PRR15 – Proline-rich protein 15, Homo sapiens

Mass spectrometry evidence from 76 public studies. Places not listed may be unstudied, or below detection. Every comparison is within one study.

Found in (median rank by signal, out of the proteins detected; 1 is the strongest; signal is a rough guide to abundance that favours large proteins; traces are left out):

- colon goblet cells — #990 of 6800 (1 study)
- mammary xenograft tumor (Homo sapiens with Mus musculus) — #1600 of 8100 (1 study)
- bronchoalveolar lavage fluid — #800 of 2000 (1 study)
- aortic smooth muscle cells — #1400 of 5300 (1 study)
- intestinal organoid monolayers (Homo sapiens with microbial community) — #1600 of 6300 (1 study)
- intestine — #950 of 2200 (1 study)
- HPAF-II cells — #900 of 1900 (1 study)
- 2-cell embryo — #1800 of 6100 (1 study)
- colon — #1800 of 4400 (4 studies, 180 to 3800)
- rectal cancer — #1800 of 4000 (1 study)
- AGS cells — #2300 of 5200 (2 studies, 2100 to 2500)
- nasal epithelium ALI culture — #2100 of 4300 (1 study)
- colorectal adenoma — #2500 of 6300 (2 studies, 720 to 4400)
- colon organoids — #2800 of 7500 (1 study)
- mobilized peripheral blood CD34+ cells — #3000 of 8300 (1 study)
- nasal epithelium ALI culture (Homo sapiens with Severe acute respiratory syndrome coronavirus 2) — #2200 of 4300 (1 study)
- jejunal enterocytes — #2700 of 6200 (1 study)
- breast tumor — #2400 of 4900 (1 study)
- pancreas — #2700 of 6200 (1 study)
- cardiac fibroblasts — #2300 of 3900 (1 study)
- HPAC cells — #2900 of 6100 (1 study)
- transplanted colon organoids — #2600 of 4700 (1 study)
- Calu-3 cells (Homo sapiens with Severe acute respiratory syndrome coronavirus 2) — #3300 of 7500 (2 studies, 1900 to 4800)
- HT-29 cells — #3800 of 9400 (2 studies, 3400 to 4300)
- colorectal tumor — #4000 of 10000 (1 study)
- Huh7 cells (Homo sapiens with Severe acute respiratory syndrome coronavirus 2) — #2600 of 4200 (1 study)
- prostate cancer organoids — #3400 of 7100 (1 study)
- ileum — #2400 of 3500 (1 study)
- jejunal mucosa — #3400 of 6400 (1 study)
- liver metastasis — #3500 of 7000 (1 study)
- ovarian tumor — #3400 of 6400 (1 study)
- KM12L4a cells — #3300 of 5600 (1 study)
- stem cell-derived islets — #3000 of 4700 (1 study)
- lung — #3100 of 4700 (1 study)
- bone marrow plasma cells — #3000 of 4400 (2 studies, 1800 to 4100)
- jejunal enteroids — #3800 of 6700 (1 study)
- blastocyst — #3500 of 5800 (1 study)
- GP2d cells — #3700 of 6200 (1 study)
- intestinal epithelial cell monolayers — #3600 of 5500 (1 study)
- HCCLM3 cells — #3700 of 5800 (1 study)
- colorectal cancer organoids — #3900 of 6300 (2 studies, 3500 to 4200)
- KM12SM cells — #4000 of 6700 (1 study)
- enteroids — #4000 of 6300 (1 study)
- tumor — #4100 of 6200 (1 study)
- SW620 cells — #4300 of 6800 (1 study)
- KM12C cells — #4400 of 6800 (1 study)
- MCF7 cells — #4100 of 5900 (1 study)
- MM.1S cells — #4600 of 7600 (2 studies, 3600 to 5700)
- BT-474 cells — #4800 of 8000 (2 studies, 3600 to 6000)
- AsPC-1 cells — #4400 of 6700 (1 study)
- gastric cancer cell lines — #4900 of 7500 (1 study)
- LS1034 cells — #5100 of 7900 (1 study)
- trophectoderm-like cells — #5600 of 8600 (1 study)
- MCF7 and T47D cells — #5200 of 7400 (1 study)
- HaCaT cells — #5700 of 9000 (2 studies, 5600 to 5800)
- A549 cells — #5500 of 8400 (2 studies, 4900 to 6200)
- SH-SY5Y cells — #5800 of 8400 (1 study)
- embryoid bodies — #6100 of 8900 (1 study)

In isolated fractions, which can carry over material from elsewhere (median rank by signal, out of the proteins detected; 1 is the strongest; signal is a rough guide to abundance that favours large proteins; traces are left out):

- amniotic fluid, extracellular vesicles — #760 of 3400 (1 study)

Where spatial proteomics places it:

- cytosol — SGBS preadipocytes

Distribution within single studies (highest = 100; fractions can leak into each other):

- large intestine cancer cell lines 100, stomach cancer cell lines 62, urinary tract cancer cells 32, breast cancer cell lines 31, down to pleura cancer cell lines 5
- SK-BR-3 cells 100, LCC2 cells 45, HCC1937 cells 39, HCC1187 cells 37, down to BT-549 cells 25
- HCC1419 cells 100, BT-20 cells 23, HCC1143 cells 20, MCF7 cells 20, down to MDA-MB-157 cells 11
- MDA-MB-453 cells 100, HCC1599 cells 76, HCC1937 cells 42, MDA-MB-468 cells 36, down to BT-549 cells 23
- MHH-CALL-3 cells 100, LC4-1 cells 59, MHH-CALL-2 cells 49, NALM-16 cells 47, down to COG-LL-317 cells 6
- HuH-6 cells 100, HuH-1 cells 58, SNU-182 cells 38, HepG2 cells 37, down to Huh7 cells 29
- HPAC cells 100, AsPC-1 cells 38, SW1990 cells 9, Panc 10.05 cells 7
- Huh-6 cells 100, HuH-1 cells 58, SNU-182 cells 38, HepG2 cells 37, down to Huh7 cells 29
- NCI-H1437 cells culture medium 100

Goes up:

- human A549 lung epithelial cells carrying an ISG15-promoter Renilla reporter (AIR cells); IFN-beta deltaS13 10x vs mock: 3.9x (n=3)
- human ASC/TERT1 adipose-derived mesenchymal stem cells carrying an empty vector; osteogenic induction for 14 days vs growth medium (day 0), mock control cells: 2.9x (n=3)
- human Calu-3 cells; SARS-CoV-2 infection (24 h) vs mock: 1.5x (n=3)
- human Calu-3 lung adenocarcinoma cells; ancestral SARS-CoV-2 (3 days) vs UV-inactivated ancestral virus: 1.3x (n=3)
- differentiated epithelial cells of human colon organoids grown in vitro vs stem cells of human colon organoids grown in vitro; differentiated cells vs stem cells: 2.5x (n=3)
- embryoid bodies differentiated from human HS980 embryonic stem cells vs human HS980 embryonic stem cells; embryoid body differentiation vs undifferentiated stem cells: 4.2x (n=3)
- human Huh7 hepatoma cells; 10 mM FAC vs untreated: 1.6x (n=4)
- human jejunal enteroids derived from adult stem cells; basal-out suspension culture vs Matrigel culture, both in differentiation medium for 6 days: 3.5x (n=4)
- human jejunal enteroids derived from adult stem cells; apical-out suspension culture vs Matrigel culture, both in differentiation medium for 6 days: 5.5x (n=4)
- human MCF7 breast cancer cells; long-term estrogen deprivation vs parental regular medium: 4.6x (n=3)
- human PC-3 prostate cancer cells; β-boswellic acid (50 µM, 48 h) vs untreated: 1.8x (n=3)
- human SH-SY5Y neuroblastoma cells; differentiation for 10 days vs undifferentiated, wild type: 4.9x (n=3)
- human naive pluripotent stem cells differentiated in 2D culture toward trophectoderm; 2% DMSO vs N2B27 medium without DMSO: 1.5x

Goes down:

- extracellular vesicles isolated from human amniotic fluid; term vs second trimester gestation: 1.6x (n=6)
- preterm infant-derived intestinal epithelial organoid monolayers; live pathobiont cocktail (24 h) vs no treatment: 2.6x (n=3)

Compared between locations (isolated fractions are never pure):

- Homo sapiens; HepG2 cells vs PH5CH hepatocytes: quantified only in HepG2 (n=3)

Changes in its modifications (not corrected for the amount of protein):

- S114 phosphorylation (Q8IV56): human BT-474 cells; 10% serum (10 min) vs untreated: 1.7x higher (n=4)
- S114 phosphorylation (Q8IV56): human HaCaT cells; 10% serum (10 min) vs untreated: 86x higher (n=4)
- S4 phosphorylation (Q8IV56): human HaCaT cells; 10% serum (10 min) vs untreated: 8.3x lower (n=4)
- S49 phosphorylation (Q8IV56): differentiated human SGBS adipocytes at day 12; 2 µM rosiglitazone vs solvent control: 4.7x lower (n=4)
- S49 phosphorylation (Q8IV56): differentiated human SGBS adipocytes at day 12 vs human SGBS preadipocytes; differentiated adipocytes (solvent) vs preadipocytes: 1.6x higher (n=4)
- S49 phosphorylation (Q8IV56): human SW837 colorectal cancer cells; MRTX1257 (72 h) vs DMSO: 1.6x higher (n=4)
- S56 phosphorylation (Q8IV56): differentiated human SGBS adipocytes at day 12; 2 µM rosiglitazone vs solvent control: 2.5x lower (n=4)